Sus scrofa Uncharacterized protein (WRAP53)

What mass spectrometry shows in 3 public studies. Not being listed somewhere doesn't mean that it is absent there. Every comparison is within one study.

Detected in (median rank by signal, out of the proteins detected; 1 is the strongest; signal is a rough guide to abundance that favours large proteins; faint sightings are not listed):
kidney [no. 920 of 3300 (1 study)]
peripheral blood mononuclear cells [no. 1700 of 2800 (1 study)]
endometrium [no. 2800 of 5100 (1 study)]